# RPL26 (Ribosomal protein L26) in Sus scrofa

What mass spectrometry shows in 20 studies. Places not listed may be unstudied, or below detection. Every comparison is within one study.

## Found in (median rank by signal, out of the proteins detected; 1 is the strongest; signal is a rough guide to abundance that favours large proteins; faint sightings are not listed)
pituitary gland	#270 of 6400 (1 study)
cecum	#210 of 3500 (1 study)
lung	#350 of 6100 (1 study)
distal colon	#280 of 3200 (1 study)
IPEC-J2 cells (Sus scrofa with Salmonella enterica)	#260 of 2100 (1 study)
pancreatic ductal organoids	#570 of 8300 (1 study)
IPEC-J2 cells	#330 of 2000 (1 study)
left atrium	#550 of 5200 (1 study)
proximal colon	#450 of 3500 (1 study)
duodenum	#460 of 3500 (1 study)
ileum	#450 of 3300 (1 study)
left ventricle	#600 of 5000 (1 study)
jejunum	#500 of 3500 (1 study)
right atrium	#630 of 5200 (1 study)
right ventricle	#640 of 5000 (1 study)
skeletal muscle	#680 of 3000 (1 study)
liver	#720 of 1900 (1 study)
longissimus dorsi muscle	#1300 of 5100 (1 study)
pancreas	#1700 of 6500 (2 studies, 520 to 2800)
cerebral cortex	#1400 of 4600 (1 study)
breast	#980 of 2200 (1 study)
caudate nucleus	#1600 of 5100 (1 study)
stomach pylorus	#1300 of 3000 (1 study)
jejunum	#850 of 1300 (1 study)
anterior pituitary cells	#1900 of 6400 (1 study)
jejunum (Sus scrofa domesticus with Porcine epidemic diarrhea virus)	#860 of 1300 (1 study)
endometrium	#1800 of 5100 (1 study)
peripheral blood mononuclear cells	#1500 of 2800 (1 study)
heart left ventricle	#1700 of 3500 (1 study)
granulosa cells	#2000 of 3100 (1 study)

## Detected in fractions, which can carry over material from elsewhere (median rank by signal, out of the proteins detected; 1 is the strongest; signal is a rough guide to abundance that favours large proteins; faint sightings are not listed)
small intestine, extracellular matrix	#150 of 700 (1 study)